**Cytochrome c oxidase assembly factor 1 homolog (COA1), Bos taurus**

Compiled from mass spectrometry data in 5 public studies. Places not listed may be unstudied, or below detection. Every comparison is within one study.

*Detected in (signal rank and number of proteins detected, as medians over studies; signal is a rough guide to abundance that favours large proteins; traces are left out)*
- myoblasts — #1200 of 4800 (1 study)
- sperm — #1000 of 2000 (2 studies, 890 to 1100)
- kidney — #2200 of 5200 (1 study)

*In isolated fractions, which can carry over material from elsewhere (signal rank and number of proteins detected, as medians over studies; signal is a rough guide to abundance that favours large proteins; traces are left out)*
- heart, mitochondria — #450 of 3500 (1 study)